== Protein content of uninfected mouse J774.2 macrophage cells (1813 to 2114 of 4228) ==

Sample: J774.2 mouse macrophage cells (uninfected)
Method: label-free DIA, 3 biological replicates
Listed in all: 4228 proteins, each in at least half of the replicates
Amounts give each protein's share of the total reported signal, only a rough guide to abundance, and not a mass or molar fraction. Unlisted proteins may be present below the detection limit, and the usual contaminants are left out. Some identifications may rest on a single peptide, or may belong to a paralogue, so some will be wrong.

rank,gene,protein,abundance (ppm)
1813,Ogdh,2-oxoglutarate dehydrogenase complex component E1,70
1814,Slc16a1,Monocarboxylate transporter 1,70
1815,Decr1,"2,4-dienoyl-CoA reductase [(3E)-enoyl-CoA-producing], mitochondrial",70
1816,Ccnd1,G1/S-specific cyclin-D1,70
1817,Gtf2f1,General transcription factor IIF subunit 1,69
1818,Asrgl1,Isoaspartyl peptidase/L-asparaginase,69
1819,Emc2,ER membrane protein complex subunit 2,69
1820,Clint1,Clathrin interactor 1,69
1821,Srsf9,Serine/arginine-rich splicing factor 9,69
1822,Mogs,Mannosyl-oligosaccharide glucosidase,69
1823,Gmpr2,GMP reductase 2,69
1824,Ppp4r2,Serine/threonine-protein phosphatase 4 regulatory subunit 2,69
1825,Nucb1,Nucleobindin-1,69
1826,Gna13,Guanine nucleotide-binding protein subunit alpha-13,69
1827,Ctsl,Procathepsin L,69
1828,Pmpca,Mitochondrial-processing peptidase subunit alpha,69
1829,Lin7c,Protein lin-7 homolog C,69
1830,Fam50a,Protein FAM50A,69
1831,Hmga1,High mobility group protein HMG-I/HMG-Y,69
1832,Smarca4,SWI/SNF-related matrix-associated actin-dependent regulator of chromatin subfamily A member 4,69
1833,Hdgfl2,Hepatoma-derived growth factor-related protein 2,69
1834,Tbpl1,TATA box-binding protein-like 1,68
1835,RtcA,RNA 3'-terminal phosphate cyclase,68
1836,Edc4,Enhancer of mRNA-decapping protein 4,68
1837,Eloa,Elongin-A,68
1838,Slirp,"SRA stem-loop-interacting RNA-binding protein, mitochondrial",68
1839,Cpsf3,Cleavage and polyadenylation specificity factor subunit 3,68
1840,Vcpip1,Deubiquitinating protein VCPIP1,68
1841,Cd180,CD180 antigen,68
1842,Usp10,Ubiquitin carboxyl-terminal hydrolase 10,68
1843,Rock2,Rho-associated protein kinase 2,68
1844,Ube2v1,Ubiquitin-conjugating enzyme E2 variant 1,68
1845,Rad23a,UV excision repair protein RAD23 homolog A,68
1846,Sqle,Squalene monooxygenase,68
1847,Dynll2,"Dynein light chain 2, cytoplasmic",68
1848,Abcd1,ATP-binding cassette sub-family D member 1,68
1849,Pdcd10,Programmed cell death protein 10,68
1850,Denr,Density-regulated protein,68
1851,Pno1,RNA-binding protein PNO1,67
1852,Scfd1,Sec1 family domain-containing protein 1,67
1853,Isoc1,Isochorismatase domain-containing protein 1,67
1854,Lamtor3,Ragulator complex protein LAMTOR3,67
1855,Pigs,GPI-anchor transamidase component PIGS,67
1856,Larp1,La-related protein 1,67
1857,Gcat,"2-amino-3-ketobutyrate coenzyme A ligase, mitochondrial",67
1858,Tubgcp6,Gamma-tubulin complex component 6,67
1859,Ak3,"GTP:AMP phosphotransferase AK3, mitochondrial",67
1860,Cdc73,Parafibromin,67
1861,Nbn,Nibrin,67
1862,Plgrkt,Plasminogen receptor (KT),67
1863,Stk24,Serine/threonine-protein kinase 24,67
1864,Pon2,Serum paraoxonase/arylesterase 2,67
1865,Ubap2,Ubiquitin-associated protein 2,67
1866,Atp5mj,"ATP synthase F(0) complex subunit j, mitochondrial",67
1867,Myo18a,Unconventional myosin-XVIIIa,67
1868,Mrpl14,Large ribosomal subunit protein uL14m,67
1869,Dnajc3,DnaJ homolog subfamily C member 3,67
1870,Eif1ad,Probable RNA-binding protein EIF1AD,67
1871,Dip2b,Disco-interacting protein 2 homolog B,66
1872,Cnpy3,Protein canopy homolog 3,66
1873,Clpx,"ATP-dependent clpX-like chaperone, mitochondrial",66
1874,Edf1,Endothelial differentiation-related factor 1,66
1875,Snrpa,U1 small nuclear ribonucleoprotein A,66
1876,Spag9,C-Jun-amino-terminal kinase-interacting protein 4,66
1877,Cybc1,Cytochrome b-245 chaperone 1,66
1878,Aimp2,Aminoacyl tRNA synthase complex-interacting multifunctional protein 2,66
1879,Gnas,Guanine nucleotide-binding protein G(s) subunit alpha isoforms short,66
1880,Znf638,Zinc finger protein 638,66
1881,Rps6ka3,Ribosomal protein S6 kinase alpha-3,66
1882,C1qc,Complement C1q subcomponent subunit C,66
1883,Qprt,Nicotinate-nucleotide pyrophosphorylase [carboxylating],66
1884,Rad50,DNA repair protein RAD50,66
1885,Xpot,Exportin-T,66
1886,Gabpa,GA-binding protein alpha chain,66
1887,Ndufb7,NADH dehydrogenase [ubiquinone] 1 beta subcomplex subunit 7,65
1888,Exosc8,Exosome complex component RRP43,65
1889,Macf1,"Microtubule-actin cross-linking factor 1, isoforms 1/2/3/4",65
1890,Ttc27,Tetratricopeptide repeat protein 27,65
1891,Cmas,N-acylneuraminate cytidylyltransferase,65
1892,Me1,NADP-dependent malic enzyme,65
1893,Ppp1r11,E3 ubiquitin-protein ligase PPP1R11,65
1894,Mrps28,Small ribosomal subunit protein bS1m,65
1895,Prmt5,Protein arginine N-methyltransferase 5,65
1896,Adprh,ADP-ribosylhydrolase ARH1,65
1897,Hgs,Hepatocyte growth factor-regulated tyrosine kinase substrate,65
1898,Ptpra,Receptor-type tyrosine-protein phosphatase alpha,65
1899,Nt5c,"5'(3')-deoxyribonucleotidase, cytosolic type",65
1900,Nxt1,NTF2-related export protein 1,65
1901,Dpm1,Dolichol-phosphate mannosyltransferase subunit 1,65
1902,Nup98,Nuclear pore complex protein Nup98-Nup96,65
1903,Ranbp2,E3 SUMO-protein ligase RanBP2,65
1904,Timm44,Mitochondrial import inner membrane translocase subunit TIM44,65
1905,Slfn9,Schlafen family member 9,64
1906,Sap18,Histone deacetylase complex subunit SAP18,64
1907,Thoc2,THO complex subunit 2,64
1908,Pde12,"2',5'-phosphodiesterase 12",64
1909,Usp7,Ubiquitin carboxyl-terminal hydrolase 7,64
1910,Tom1,Target of Myb1 membrane trafficking protein,64
1911,Pold1,DNA polymerase delta catalytic subunit,64
1912,Pgm2,Phosphopentomutase,64
1913,Ubqln4,Ubiquilin-4,64
1914,Prkx,cAMP-dependent protein kinase catalytic subunit PRKX,64
1915,Mndal,Myeloid cell nuclear differentiation antigen-like protein,64
1916,Pelp1,"Proline-, glutamic acid- and leucine-rich protein 1",64
1917,Card9,Caspase recruitment domain-containing protein 9,64
1918,Arap1,"Arf-GAP with Rho-GAP domain, ANK repeat and PH domain-containing protein 1",64
1919,Glyr1,Cytokine-like nuclear factor N-PAC,64
1920,Gapvd1,GTPase-activating protein and VPS9 domain-containing protein 1,63
1921,Shc1,SHC-transforming protein 1,63
1922,Cul1,Cullin-1,63
1923,Gnaq,Guanine nucleotide-binding protein G(q) subunit alpha,63
1924,Slk,STE20-like serine/threonine-protein kinase,63
1925,Apip,Methylthioribulose-1-phosphate dehydratase,63
1926,Prkacb,cAMP-dependent protein kinase catalytic subunit beta,63
1927,Acad9,"Complex I assembly factor ACAD9, mitochondrial",63
1928,Ist1,IST1 homolog,63
1929,Zcchc8,Zinc finger CCHC domain-containing protein 8,63
1930,Pitpnb,Phosphatidylinositol transfer protein beta isoform,63
1931,Ikbkb,Inhibitor of nuclear factor kappa-B kinase subunit beta,63
1932,Hmox2,Heme oxygenase 2,63
1933,Pak1ip1,p21-activated protein kinase-interacting protein 1,63
1934,Snrnp40,U5 small nuclear ribonucleoprotein 40 kDa protein,63
1935,Uchl3,Ubiquitin carboxyl-terminal hydrolase isozyme L3,63
1936,Fam3c,Protein FAM3C,63
1937,Smpdl3b,Acid sphingomyelinase-like phosphodiesterase 3b,63
1938,Comt,Catechol O-methyltransferase,63
1939,Grcc10,Protein C10,63
1940,Pgm1,Phosphoglucomutase-1,62
1941,Prrc2a,Protein PRRC2A,62
1942,Rdh13,Retinol dehydrogenase 13,62
1943,Gmfg,Glia maturation factor gamma,62
1944,Tbc1d15,TBC1 domain family member 15,62
1945,Ppp3ca,Protein phosphatase 3 catalytic subunit alpha,62
1946,Alg5,Dolichyl-phosphate beta-glucosyltransferase,62
1947,Vma22,Vacuolar ATPase assembly protein VMA22,62
1948,Prpf38b,Pre-mRNA-splicing factor 38B,62
1949,Naa25,"N-alpha-acetyltransferase 25, NatB auxiliary subunit",62
1950,Mrpl45,Large ribosomal subunit protein mL45,62
1951,Rab1b,Ras-related protein Rab-1B,62
1952,Unc13c,Protein unc-13 homolog C,62
1953,Dap3,Small ribosomal subunit protein mS29,62
1954,Lyar,Cell growth-regulating nucleolar protein,61
1955,Rgs10,Regulator of G-protein signaling 10,61
1956,Carm1,Histone-arginine methyltransferase CARM1,61
1957,Dap,Death-associated protein 1,61
1958,Gnl3,Guanine nucleotide-binding protein-like 3,61
1959,Atxn7l3b,Ataxin-7-like protein 3B,61
1960,Ifit3,Interferon-induced protein with tetratricopeptide repeats 3,61
1961,Oas3,2'-5'-oligoadenylate synthase 3,61
1962,Mrpl21,Large ribosomal subunit protein bL21m,61
1963,Ndufb11,"NADH dehydrogenase [ubiquinone] 1 beta subcomplex subunit 11, mitochondrial",61
1964,Osgep,tRNA N6-adenosine threonylcarbamoyltransferase,61
1965,Fkbp5,Peptidyl-prolyl cis-trans isomerase FKBP5,61
1966,Gk,Glycerol kinase,61
1967,Olfml3,Olfactomedin-like protein 3,61
1968,Srsf10,Serine/arginine-rich splicing factor 10,61
1969,Bacc1,BPTF-associated chromatin complex component 1,60
1970,Slx9,Ribosome biogenesis protein SLX9 homolog,60
1971,Stk4,Serine/threonine-protein kinase 4,60
1972,Gns,N-acetylglucosamine-6-sulfatase,60
1973,Fah,Fumarylacetoacetase,60
1974,Emg1,Ribosomal RNA small subunit methyltransferase NEP1,60
1975,Polr1c,DNA-directed RNA polymerases I and III subunit RPAC1,60
1976,Nufip2,FMR1-interacting protein NUFIP2,60
1977,Utp18,U3 small nucleolar RNA-associated protein 18 homolog,60
1978,Txnl4a,Thioredoxin-like protein 4A,60
1979,Arl2,ADP-ribosylation factor-like protein 2,60
1980,Akr7a2,Aflatoxin B1 aldehyde reductase member 2,60
1981,Unc119,Protein unc-119 homolog A,60
1982,Bet1,BET1 homolog,60
1983,Rbm28,RNA-binding protein 28,60
1984,Wdr82,WD repeat-containing protein 82,59
1985,Prpsap1,Phosphoribosyl pyrophosphate synthase-associated protein 1,59
1986,Ifi44,Interferon-induced protein 44,59
1987,Nubp1,Cytosolic Fe-S cluster assembly factor NUBP1,59
1988,Them6,Protein THEM6,59
1989,Nfatc2,"Nuclear factor of activated T-cells, cytoplasmic 2",59
1990,Grhpr,Glyoxylate reductase/hydroxypyruvate reductase,59
1991,Fam98a,Protein FAM98A,59
1992,Ndufa7,NADH dehydrogenase [ubiquinone] 1 alpha subcomplex subunit 7,59
1993,Fgd3,"FYVE, RhoGEF and PH domain-containing protein 3",59
1994,Amdhd2,N-acetylglucosamine-6-phosphate deacetylase,59
1995,Hmgn2,Non-histone chromosomal protein HMG-17,59
1996,Smndc1,Survival of motor neuron-related-splicing factor 30,59
1997,Ppp6r3,Serine/threonine-protein phosphatase 6 regulatory subunit 3,59
1998,Strn,Striatin,59
1999,Macroh2a1,Core histone macro-H2A.1,59
2000,Nmd3,60S ribosomal export protein NMD3,58
2001,Gabarapl1,Gamma-aminobutyric acid receptor-associated protein-like 1,58
2002,Acbd3,Golgi resident protein GCP60,58
2003,Gfpt1,Glutamine--fructose-6-phosphate aminotransferase [isomerizing] 1,58
2004,Wdr18,WD repeat-containing protein 18,58
2005,Nup160,Nuclear pore complex protein Nup160,58
2006,Rer1,Protein RER1,58
2007,Tk1,"Thymidine kinase, cytosolic",58
2008,Hmbs,Porphobilinogen deaminase,58
2009,Ctbp1,C-terminal-binding protein 1,58
2010,Cul3,Cullin-3,58
2011,Sf3b5,Splicing factor 3B subunit 5,58
2012,Wdr6,tRNA (34-2'-O)-methyltransferase regulator WDR6,58
2013,Tmem14c,Transmembrane protein 14C,58
2014,Drg2,Developmentally-regulated GTP-binding protein 2,58
2015,Snap23,Synaptosomal-associated protein 23,58
2016,Cep55,Centrosomal protein of 55 kDa,57
2017,Phax,Phosphorylated adapter RNA export protein,57
2018,Ciao2a,Cytosolic iron-sulfur assembly component 2A,57
2019,Nudcd1,NudC domain-containing protein 1,57
2020,Vps45,Vacuolar protein sorting-associated protein 45,57
2021,Ppp4r3a,Serine/threonine-protein phosphatase 4 regulatory subunit 3A,57
2022,Nfkb2,Nuclear factor NF-kappa-B p100 subunit,57
2023,Spi1,Transcription factor PU.1,57
2024,Kif4,Chromosome-associated kinesin KIF4,57
2025,Dhodh,"Dihydroorotate dehydrogenase (quinone), mitochondrial",57
2026,Naga,Alpha-N-acetylgalactosaminidase,57
2027,Gmppb,Mannose-1-phosphate guanylyltransferase catalytic subunit beta,57
2028,Parvg,Gamma-parvin,57
2029,Nipsnap1,Protein NipSnap homolog 1,57
2030,Cstf3,Cleavage stimulation factor subunit 3,56
2031,Atp6ap2,Renin receptor,56
2032,Cryl1,Lambda-crystallin homolog,56
2033,Anln,Anillin,56
2034,Lactb,"Serine beta-lactamase-like protein LACTB, mitochondrial",56
2035,Agk,"Acylglycerol kinase, mitochondrial",56
2036,Aim2,Interferon-inducible protein AIM2,56
2037,Adrm1,Proteasomal ubiquitin receptor ADRM1,56
2038,Rassf4,Ras association domain-containing protein 4,56
2039,Prim2,DNA primase large subunit,56
2040,Bckdhb,"2-oxoisovalerate dehydrogenase subunit beta, mitochondrial",56
2041,Uba6,Ubiquitin-like modifier-activating enzyme 6,56
2042,Pcyox1,Prenylcysteine oxidase 1,56
2043,Tfam,"Transcription factor A, mitochondrial",56
2044,Krtcap2,Dolichyl-diphosphooligosaccharide--protein glycosyltransferase subunit KCP2,56
2045,Cul5,Cullin-5,56
2046,Pnn,Pinin,56
2047,Lrrc25,Leucine-rich repeat-containing protein 25,56
2048,Sar1b,Small COPII coat GTPase SAR1B,56
2049,Mrps34,Small ribosomal subunit protein mS34,55
2050,Gmip,GEM-interacting protein,55
2051,Gatd1,Glutamine amidotransferase-like class 1 domain-containing protein 1,55
2052,Nubp2,Cytosolic Fe-S cluster assembly factor NUBP2,55
2053,Jagn1,Protein jagunal homolog 1,55
2054,Eri1,3'-5' exoribonuclease 1,55
2055,Ilkap,Integrin-linked kinase-associated serine/threonine phosphatase 2C,55
2056,Ttn,Titin,55
2057,Gdi1,Rab GDP dissociation inhibitor alpha,55
2058,Txlna,Alpha-taxilin,55
2059,Wdr5,WD repeat-containing protein 5,55
2060,Rwdd1,RWD domain-containing protein 1,55
2061,Babam1,BRISC and BRCA1-A complex member 1,55
2062,Camk2d,Calcium/calmodulin-dependent protein kinase type II subunit delta,55
2063,Ppp1r8,Nuclear inhibitor of protein phosphatase 1,55
2064,Nub1,NEDD8 ultimate buster 1,55
2065,Pepd,Xaa-Pro dipeptidase,55
2066,Capn1,Calpain-1 catalytic subunit,55
2067,Stoml2,"Stomatin-like protein 2, mitochondrial",55
2068,Fnta,Protein farnesyltransferase/geranylgeranyltransferase type-1 subunit alpha,55
2069,Vamp4,Vesicle-associated membrane protein 4,55
2070,Faf2,FAS-associated factor 2,55
2071,Smchd1,Structural maintenance of chromosomes flexible hinge domain-containing protein 1,54
2072,Nrp1,Neuropilin-1,54
2073,Nol9,Polynucleotide 5'-hydroxyl-kinase NOL9,54
2074,Dennd10,DENN domain-containing protein 10,54
2075,Xdh,Xanthine dehydrogenase/oxidase,54
2076,Cadm1,Cell adhesion molecule 1,54
2077,Arhgap25,Rho GTPase-activating protein 25,54
2078,Apeh,Acylamino-acid-releasing enzyme,54
2079,Nup133,Nuclear pore complex protein Nup133,54
2080,Ppp1r2,Protein phosphatase inhibitor 2,54
2081,Map4k4,Mitogen-activated protein kinase kinase kinase kinase 4,54
2082,Atl3,Atlastin-3,54
2083,Ero1a,ERO1-like protein alpha,54
2084,Themis2,Protein THEMIS2,54
2085,Abraxas2,BRISC complex subunit Abraxas 2,54
2086,Arfgef2,Brefeldin A-inhibited guanine nucleotide-exchange protein 2,54
2087,Ykt6,Synaptobrevin homolog YKT6,54
2088,Hsd17b7,3-keto-steroid reductase/17-beta-hydroxysteroid dehydrogenase 7,54
2089,Eed,Polycomb protein EED,54
2090,Gltp,Glycolipid transfer protein,54
2091,Cebpz,CCAAT/enhancer-binding protein zeta,54
2092,Rbx1,E3 ubiquitin-protein ligase RBX1,54
2093,Prkag1,5'-AMP-activated protein kinase subunit gamma-1,54
2094,Mfge8,Lactadherin,53
2095,Mvb12a,Multivesicular body subunit 12A,53
2096,Cbr1,Carbonyl reductase [NADPH] 1,53
2097,Aaas,Aladin,53
2098,Tra2a,Transformer-2 protein homolog alpha,53
2099,Ncaph,Condensin complex subunit 2,53
2100,Slmap,Sarcolemmal membrane-associated protein,53
2101,Crk,Adapter molecule crk,53
2102,Eps8,Epidermal growth factor receptor kinase substrate 8,53
2103,Chtop,Chromatin target of PRMT1 protein,53
2104,Pclaf,PCNA-associated factor,53
2105,Aldh3a2,Aldehyde dehydrogenase family 3 member A2,53
2106,Itga4,Integrin alpha-4,53
2107,Tubb3,Tubulin beta-3 chain,53
2108,Hccs,Holocytochrome c-type synthase,53
2109,Stxbp1,Syntaxin-binding protein 1,53
2110,Ap3m1,AP-3 complex subunit mu-1,53
2111,Dync1li2,Cytoplasmic dynein 1 light intermediate chain 2,53
2112,Sh3bp1,SH3 domain-binding protein 1,53
2113,Aatf,Protein AATF,52
2114,Mapkapk2,MAP kinase-activated protein kinase 2,52